**Pseudomonas aeruginosa atuR, Repressor of atu genes**

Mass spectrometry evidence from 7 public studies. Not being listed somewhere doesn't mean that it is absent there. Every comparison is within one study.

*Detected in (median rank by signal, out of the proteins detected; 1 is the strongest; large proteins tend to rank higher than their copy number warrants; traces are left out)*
• cultured cells (Pseudomonas aeruginosa with Pseudomonas phage WCHPA-P1)  rank 1300 of 3400 (1 study)
• cultured cells (Pseudomonas aeruginosa with Pseudomonas phage phiKZ)  rank 1400 of 2700 (1 study)
• cultured cells  rank 2000 of 3400 (4 studies, 1300 to 2600)

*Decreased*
• Pseudomonas aeruginosa clinical isolate LESB58 grown in cation-adjusted Mueller-Hinton broth | piperacillin (4 h) vs untreated 4 h control | 1.6-fold (n=4)
• Pseudomonas aeruginosa cultured in LB medium to early stationary phase | oxaborole-resistant mutant 11 vs wild type | 1.8-fold (n=4)